Rattus norvegicus Pfdn2 Prefoldin subunit 2

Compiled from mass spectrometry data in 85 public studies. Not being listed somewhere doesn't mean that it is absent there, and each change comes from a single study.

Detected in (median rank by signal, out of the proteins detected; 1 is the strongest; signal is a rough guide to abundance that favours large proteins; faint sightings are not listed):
• heart primordium; no. 620 of 7200 (1 study)
• primitive heart tube; no. 680 of 7100 (1 study)
• spleen; no. 490 of 2600 (1 study)
• cultured neuronal cells; no. 810 of 6300 (1 study)
• INS-1 832/13 cells; no. 610 of 3200 (1 study)
• PC12 cells; no. 660 of 3600 (3 studies, 500 to 710)
• trigeminal ganglion; no. 790 of 4800 (1 study)
• spermatocytes; no. 870 of 4300 (1 study)
• oligodendrocyte precursor cells; no. 790 of 3400 (1 study)
• cortical neurons; no. 780 of 3300 (2 studies, 450 to 1100)
• spermatids; no. 890 of 4200 (1 study)
• astrocytes; no. 850 of 3700 (1 study)
• bronchoalveolar lavage fluid; no. 470 of 1100 (1 study)
• cerebellar white matter; no. 1000 of 4900 (1 study)
• thymus; no. 980 of 3800 (1 study)
• lung; no. 1100 of 5100 (3 studies, 970 to 2000)
• skeletal muscle; no. 820 of 2600 (2 studies, 720 to 910)
• cerebellum molecular layer; no. 1200 of 5100 (1 study)
• Sertoli cells; no. 1100 of 4400 (1 study)
• INS-1E cells; no. 1300 of 6300 (2 studies, 920 to 1700)
• muscle; no. 630 of 1400 (1 study)
• visual cortex; no. 730 of 1900 (1 study)
• submandibular gland; no. 1200 of 4700 (1 study)
• cardiomyocytes; no. 1000 of 3500 (4 studies, 770 to 1900)
• testis; no. 970 of 3000 (4 studies, 810 to 1000)
• RCS cells; no. 1200 of 3400 (1 study)
• lateral septum; no. 1200 of 3800 (1 study)
• kidney; no. 1100 of 2900 (5 studies, 950 to 1600)
• nucleus accumbens; no. 1600 of 5900 (2 studies, 1400 to 1800)
• heart; no. 1400 of 4100 (10 studies, middle half 900 to 2000)
• cardiac fibroblasts; no. 1100 of 2800 (1 study)
• spinal cord; no. 1600 of 5500 (4 studies, 820 to 2200)
• brain; no. 1200 of 3000 (8 studies, middle half 970 to 1400)
• bone marrow mesenchymal stromal cells; no. 1900 of 7300 (1 study)
• prostate; no. 1400 of 3900 (1 study)
• ependymal cells; no. 770 of 1100 (1 study)
• hippocampus; no. 1600 of 4600 (8 studies, middle half 1100 to 1900)
• R28 cells; no. 1500 of 4200 (1 study)
• right ventricle; no. 1700 of 5300 (1 study)
• left ventricle; no. 1800 of 5400 (1 study)
• NR8383 cells; no. 1900 of 6000 (1 study)
• glomerulus; no. 1900 of 6200 (1 study)
• spinal dorsal horn; no. 1100 of 1700 (1 study)
• kidney tubules; no. 2000 of 5900 (1 study)
• heart ventricle; no. 1200 of 2100 (1 study)
• right atrium; no. 2000 of 5700 (1 study)
• liver; no. 1600 of 3300 (10 studies, middle half 1200 to 1800)
• INS-1 cells; no. 2000 of 5000 (1 study)
• left atrium; no. 2200 of 5600 (1 study)
• medial amygdala; no. 1900 of 4500 (1 study)
• ovary; no. 1400 of 2400 (1 study)
• heart left ventricle; no. 1700 of 3300 (4 studies, 810 to 2300)
• cerebral cortex; no. 1900 of 3900 (1 study)
• frontal cortex; no. 2400 of 5800 (2 studies, 1400 to 3400)
• atrial cardiomyocytes; no. 2100 of 4400 (1 study)
• medial prefrontal cortex; no. 2400 of 4500 (1 study)
• neurointermediate lobe of pituitary; no. 3100 of 7400 (2 studies, 2400 to 3700)
• neocortex; no. 2100 of 3300 (1 study)

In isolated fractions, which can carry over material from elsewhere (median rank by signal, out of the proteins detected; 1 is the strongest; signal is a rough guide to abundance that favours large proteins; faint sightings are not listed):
• INS-1E cells, cytoplasm; no. 810 of 6800 (1 study)

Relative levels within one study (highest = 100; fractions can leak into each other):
• fractions of INS-1E cells: cytoplasm 100, whole 29, membranes 4, nucleus 3

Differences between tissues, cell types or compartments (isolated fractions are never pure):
• defect callus with scaffold vs contralateral bone, diabetic rats, 21 days [femoral bone tissue of rats]: 1.4x higher (n=4)
• cytoplasm vs total lysate [Rattus norvegicus INS-1E cells]: 2.4x higher (n=3)
• membrane fraction vs total lysate [Rattus norvegicus INS-1E cells]: 7.9x lower (n=3)
• nucleus vs total lysate [Rattus norvegicus INS-1E cells]: 11x lower (n=3)
• skeletal muscle vs liver, both fresh frozen [Rattus norvegicus]: 2.4x higher (n=4)
• testis vs liver, both fresh frozen [Rattus norvegicus]: 2x higher (n=4)